## Skeletal muscle of 4-month-old dystrophin-deficient pigs versus wild type

Skeletal muscle from 4-month-old male pigs carrying a frameshifting deletion of dystrophin exon 52 was compared with that of wild-type pigs of the same age. At this stage the dystrophic muscles show advanced necrosis, inflammation and regeneration.

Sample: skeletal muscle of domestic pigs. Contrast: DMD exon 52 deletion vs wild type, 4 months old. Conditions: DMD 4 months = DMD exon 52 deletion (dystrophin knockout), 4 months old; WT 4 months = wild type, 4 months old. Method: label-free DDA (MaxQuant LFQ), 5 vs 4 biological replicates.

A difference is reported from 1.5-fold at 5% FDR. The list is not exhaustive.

Of 628 proteins compared, 105 were higher and 56 lower in “DMD 4 months” than in “WT 4 months”.

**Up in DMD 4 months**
protein-glutamine gamma-glutamyltransferase 2 (XP_003360037.3): 49x, q=1e-07; fibronectin (XP_003133690.2): 18x, q=0.0004; myomesin-3 isoform X2 (XP_020951193.1): 11x, q=0.0008; myosin-9 (XP_020947197.1): 9.7x, q=0.0001; Annexin A1 (ANXA1): 7.7x, q=0.001; Haptoglobin (HP): 6.9x, q=0.008; clathrin heavy chain 1 isoform X3 (XP_020921708.1): 6x, q=0.0003; talin-1 isoform X5 (XP_020921358.1): 6x, q=0.02; myosin light chain 6B (XP_020948514.1): 5.7x, q=0.01; Ribonuclease inhibitor (RNH1): 5.5x, q=2e-05; cytoplasmic dynein 1 heavy chain 1 (XP_020937243.1): 5.3x, q=6e-05; dysferlin (XP_013851496.2): 5.2x, q=5e-05; actin, alpha cardiac muscle 1 (NP_001163988.1): 5.1x, q=0.0003; pre-B-cell leukemia transcription factor-interacting protein 1 (XP_020945400.1): 4.7x, q=0.0006; alpha-2-macroglobulin isoform X2 (XP_020948035.1): 4.6x, q=0.04; Alpha-1-antitrypsin (SERPINA1): 4.2x, q=0.0009; Annexin A2 (ANXA2): 4.1x, q=0.0002; heat shock 70 kDa protein 4 (XP_005661711.1): 3.9x, q=0.003.
spectrin alpha chain, non-erythrocytic 1 (XP_013849361.2): 3.8x, q=0.001; ceruloplasmin precursor (NP_001254623.2): 3.7x, q=0.002; transgelin-2 (XP_020945244.1): 3.6x, q=0.003; Vimentin (VIM): 3.6x, q=0.0006; serpin H1 precursor (NP_001231061.1): 3.4x, q=0.005; protein kinase C and casein kinase substrate in neurons protein 3 (XP_020940888.1): 3.4x, q=0.002; protein disulfide-isomerase A3 precursor (NP_001182041.1): 3.4x, q=0.007; Moesin (MSN): 3.2x, q=0.0003; alpha-1-acid glycoprotein isoform X2 (XP_005660429.1): 3.2x, q=0.0006; xin actin-binding repeat-containing protein 1 (NP_001137400.1): 3.1x, q=0.0006; Thioredoxin (TXN): 3.1x, q=0.0001; IgG heavy chain precursor (NP_998993.1): 3x, q=0.02; T-complex protein 1 subunit gamma (NP_001231109.1): 2.9x, q=0.02; Cofilin-1 (CFL1): 2.8x, q=0.003; myosin-8 isoform X1 (XP_020921928.1): 2.8x, q=0.0006; microtubule-associated protein 4 isoform X1 (XP_020926226.1): 2.7x, q=0.003; actin, cytoplasmic 2 (XP_003357976.1): 2.7x, q=0.003; neuroblast differentiation-associated protein AHNAK (XP_013849669.2): 2.7x, q=0.002.
Myosin light polypeptide 6 (MYL6): 2.7x, q=0.05; heterogeneous nuclear ribonucleoprotein A3 isoform X5 (XP_020930797.1): 2.7x, q=0.008; annexin A5 (XP_003129266.2): 2.6x, q=0.003; Glutaredoxin-1 (GLRX): 2.6x, q=0.0006; Calpain-1 catalytic subunit (CAPN1): 2.5x, q=0.001; Hemopexin (HPX): 2.5x, q=0.001; kelch-like protein 40 (XP_013836978.2): 2.5x, q=0.0001; PRA1 family protein 3 (ARL6IP5): 2.4x, q=0.0007; tubulin alpha-1A chain (NP_001302639.1): 2.4x, q=0.0002; Aldo-keto reductase family 1 member A1 (AKR1A1): 2.4x, q=0.002; heat shock protein beta-7 (NP_001230317.1): 2.4x, q=0.005; galectin-1 (NP_001001867.1): 2.3x, q=0.0003; heat shock protein beta-6 (XP_003127107.1): 2.3x, q=0.001; importin-5 (NP_001231230.1): 2.3x, q=0.005; alpha-2-HS-glycoprotein (XP_005652426.1): 2.3x, q=0.01; Thymosin beta-4 (TMSB4): 2.2x, q=0.0009; 14-3-3 protein zeta/delta isoform X1 (XP_020944416.1): 2.2x, q=0.0002; store-operated calcium entry regulator STIMATE isoform X2 (XP_020924610.1): 2.2x, q=0.001.
programmed cell death 6-interacting protein isoform X2 (XP_020927281.1): 2.2x, q=0.005; Aldo-keto reductase family 1 member B1 (AKR1B1): 2.2x, q=0.0006; Apolipoprotein A-I (APOA1): 2.1x, q=0.05; Serine/threonine-protein phosphatase 2A 65 kDa regulatory subunit A alpha isoform (PPP2R1A): 2.1x, q=0.02; heat shock protein beta-2 (XP_003129916.2): 2x, q=0.001; prelamin-A/C isoform X1 (XP_020944105.1): 2x, q=0.0006; ADP-ribosylation factor 1 isoform X3 (XP_020932909.1): 2x, q=0.04; L-lactate dehydrogenase B chain (LDHB): 2x, q=0.001; T-complex protein 1 subunit alpha (NP_001230356.1): 2x, q=0.009; Desmin (DES): 2x, q=0.0007; immunoglobulin lambda-like polypeptide 5 precursor (NP_001230248.1): 2x, q=0.02; T-complex protein 1 subunit epsilon isoform X1 (XP_020932224.1): 2x, q=0.01; bifunctional glutamate/proline--tRNA ligase isoform X2 (XP_020919974.1): 2x, q=0.03; Tubulin beta chain (TUBB): 1.9x, q=0.003; EH domain-containing protein 1 (XP_020938530.1): 1.9x, q=0.007; peroxiredoxin-1 (XP_020952403.1): 1.9x, q=0.0006; Alpha-crystallin B chain (CRYAB): 1.8x, q=0.01; Tubulin alpha-1B chain (TUBA1B): 1.8x, q=0.005.
Albumin (ALB): 1.8x, q=0.002; profilin-1 (NP_001231345.1): 1.8x, q=0.0006; four and a half LIM domains protein 1 (NP_999540.1): 1.8x, q=0.02; T-complex protein 1 subunit beta (NP_001163991.1): 1.8x, q=0.04; Small ribosomal subunit protein eS17 (RPS17): 1.8x, q=0.03; tubulin beta-4B chain (XP_003122400.2): 1.8x, q=0.0009; lumican precursor (NP_001230268.1): 1.8x, q=0.05; T-complex protein 1 subunit zeta (XP_005662075.1): 1.8x, q=0.007; Small ribosomal subunit protein uS3 (RPS3): 1.7x, q=0.002; alpha-1B-glycoprotein (XP_003128180.1): 1.7x, q=0.009; collagen alpha-1(VI) chain (XP_020926755.1): 1.7x, q=0.01; ubiquitin-like modifier-activating enzyme 1 (XP_020936016.1): 1.7x, q=0.003; stress-induced-phosphoprotein 1 (XP_003353842.1): 1.7x, q=0.02; glutathione S-transferase P-like isoform X3 (XP_020938403.1): 1.7x, q=0.01; nucleoside diphosphate kinase A isoform X1 (XP_005668988.1): 1.7x, q=0.03; rho GDP-dissociation inhibitor 1 isoform X2 (XP_020921798.1): 1.7x, q=0.002; collagen alpha-3(VI) chain (XP_020931400.1): 1.7x, q=0.02; heterogeneous nuclear ribonucleoprotein K isoform X3 (XP_020919685.1): 1.6x, q=0.006.
polyadenylate-binding protein 4 isoform X11 (XP_013854647.1): 1.6x, q=0.007; Small ribosomal subunit protein eS21 (RPS21): 1.6x, q=0.003; serpin A3-8 (XP_013833854.1): 1.6x, q=0.02; myosin-binding protein C, slow-type isoform X4 (XP_013853473.1): 1.6x, q=0.009; 60S ribosomal protein L30 isoform X1 (XP_020944244.1): 1.6x, q=0.02; histone H2A type 1 (XP_020954092.1): 1.6x, q=0.001; mitogen-activated protein kinase kinase kinase MLT isoform X2 (XP_020930861.1): 1.6x, q=0.04; serotransferrin precursor (NP_001231582.1): 1.6x, q=0.01; heat shock protein HSP 90-beta isoform X1 (XP_005666120.1): 1.5x, q=0.009; heterogeneous nuclear ribonucleoproteins A2/B1 isoform X1 (XP_020934637.1): 1.5x, q=0.02; Heat shock protein HSP 90-alpha (HSP90AA1): 1.5x, q=0.02; Calreticulin (CALR): 1.5x, q=0.003; Macrophage migration inhibitory factor (MIF): 1.5x, q=0.02; 78 kDa glucose-regulated protein isoform X2 (XP_001927830.4): 1.5x, q=0.001; 60S ribosomal protein L5 (NP_001107756.1): 1.5x, q=0.02.

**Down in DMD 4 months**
parvalbumin alpha isoform X2 (XP_020946619.1): 11x, q=0.0001; D-3-phosphoglycerate dehydrogenase (PHGDH): 4.3x, q=0.007; phosphorylase b kinase regulatory subunit beta isoform X3 (XP_013853733.2): 3.7x, q=0.0003; Myosin-4 (MYH4): 3.6x, q=0.001; phosphorylase b kinase regulatory subunit alpha, skeletal muscle isoform isoform X5 (XP_020936354.1): 3.3x, q=0.0006; serine--tRNA ligase, cytoplasmic (XP_001925705.4): 3.2x, q=0.01; phosphorylase b kinase gamma catalytic chain, skeletal muscle/heart isoform (NP_001280073.1): 3.1x, q=0.0002; myosin-binding protein H isoform X1 (XP_005653783.1): 3x, q=0.001; basement membrane-specific heparan sulfate proteoglycan core protein isoform X5 (XP_020951143.1): 2.7x, q=0.01; very long-chain specific acyl-CoA dehydrogenase, mitochondrial isoform X3 (XP_005655336.1): 2.4x, q=0.003; AMP deaminase 1 isoform X3 (XP_005655471.1): 2.3x, q=0.001; laminin subunit alpha-2 (XP_020940122.1): 2.2x, q=0.001; myosin-binding protein C, fast-type (XP_003127419.3): 2.2x, q=0.0005; Adenylate kinase isoenzyme 1 (AK1): 2.2x, q=0.0003; PDZ and LIM domain protein 7 isoform X11 (XP_020940050.1): 2.1x, q=0.001; carnosine synthase 1 isoform X2 (XP_020938417.1): 2x, q=0.001; PDZ and LIM domain protein 7 isoform X6 (XP_020940040.1): 2x, q=0.03; alpha-actinin-3 isoform X2 (XP_003122540.1): 1.9x, q=0.002; Triosephosphate isomerase (TPI1): 1.9x, q=0.0009; tropomyosin alpha-1 chain isoform X7 (XP_005659575.1): 1.9x, q=0.02; protein-cysteine N-palmitoyltransferase HHAT-like protein isoform X3 (XP_020927370.1): 1.9x, q=0.002; Aspartate aminotransferase, cytoplasmic (GOT1): 1.8x, q=0.0002; lactoylglutathione lyase (XP_001927992.1): 1.8x, q=0.006; glycogen phosphorylase, muscle form (XP_003122636.2): 1.8x, q=0.001; pyruvate kinase PKM isoform X7 (XP_020954782.1): 1.8x, q=0.003; Phosphoglycerate kinase 1 (PGK1): 1.7x, q=0.001; L-lactate dehydrogenase A chain (LDHA): 1.7x, q=0.003; Beta-enolase (ENO3): 1.7x, q=0.003; Protein-L-isoaspartate(D-aspartate) O-methyltransferase (PCMT1): 1.7x, q=0.001.
adenylosuccinate lyase (NP_001124205.1): 1.7x, q=0.02; nidogen-1 isoform X2 (XP_020929418.1): 1.7x, q=0.03; sarcoplasmic/endoplasmic reticulum calcium ATPase 1 isoform X1 (XP_020941340.1): 1.7x, q=0.001; laminin subunit beta-1 (XP_003130317.3): 1.6x, q=0.02; phosphoglycerate mutase 2 isoform X1 (XP_020934104.1): 1.6x, q=0.003; phosphoglucomutase-1 isoform X2 (XP_020949232.1): 1.6x, q=0.01; atypical kinase COQ8A, mitochondrial (XP_020920078.1): 1.6x, q=0.02; voltage-dependent L-type calcium channel subunit alpha-1S (XP_020920163.1): 1.6x, q=0.008; myozenin-3 isoform X2 (XP_020937987.1): 1.6x, q=0.005; Ubiquitin-conjugating enzyme E2 D2 (UBE2D2): 1.6x, q=0.02; Glucose-6-phosphate isomerase (GPI): 1.6x, q=0.009; glycerol-3-phosphate phosphatase (XP_003481157.2): 1.6x, q=0.02; glyoxalase domain-containing protein 4 (XP_013835617.1): 1.6x, q=0.02; 60S ribosomal protein L17 isoform X1 (XP_020933514.1): 1.6x, q=0.05; Creatine kinase M-type (CKM): 1.6x, q=0.005; F-actin-capping protein subunit beta isoform X2 (XP_005656086.1): 1.6x, q=0.002; protein phosphatase 1 regulatory subunit 1A (XP_020947410.1): 1.6x, q=0.03; Tropomyosin alpha-1 chain (TPM1): 1.6x, q=0.009; Glyceraldehyde-3-phosphate dehydrogenase (GAPDH): 1.5x, q=0.01; myosin regulatory light chain 2, skeletal muscle isoform (NP_001006592.1): 1.5x, q=0.003; voltage-dependent L-type calcium channel subunit beta-1 isoform X4 (XP_013835339.1): 1.5x, q=0.02; Malate dehydrogenase, cytoplasmic (MDH1): 1.5x, q=0.001; troponin C, skeletal muscle (NP_001001862.1): 1.5x, q=0.007; laminin subunit gamma-1 precursor (NP_001258644.1): 1.5x, q=0.02.

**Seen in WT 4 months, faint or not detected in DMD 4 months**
dystrophin isoform X3 (XP_020935204.1): 4/4 replicates; beta-1-syntrophin (XP_020944640.1): 4/4 replicates; collagen alpha-1(XV) chain (XP_020922253.1): 4/4 replicates.

Transglutaminase 2, fibronectin, annexins, vimentin, myosin-9 and cardiac alpha-actin increase, which fits fibrosis and immature regenerating fibres. Parvalbumin, fast myosin-4 and glycolytic enzymes decrease. Because of this regeneration, much of the difference resembles younger muscle, and raised haptoglobin, alpha-2-macroglobulin and alpha-1-antitrypsin point to plasma and inflammatory input into the damaged tissue.